Title: Chlamydomonas reinhardtii CHLRE_01g025350v5 YdbS-like PH domain-containing protein

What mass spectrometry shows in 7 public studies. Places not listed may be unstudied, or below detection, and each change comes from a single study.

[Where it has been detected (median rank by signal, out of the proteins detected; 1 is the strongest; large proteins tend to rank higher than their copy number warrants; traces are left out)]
- cultured cells: #2300 of 6200 (4 studies, 2200 to 4400)

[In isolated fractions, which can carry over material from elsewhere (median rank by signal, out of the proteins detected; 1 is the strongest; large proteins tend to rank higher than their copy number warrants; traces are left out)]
- cultured cells, lipid droplets: #51 of 390 (1 study)
- thylakoids, BN-PAGE gel region: #91 of 820 (1 study)
- cultured cells, extracellular vesicles: #340 of 1400 (1 study)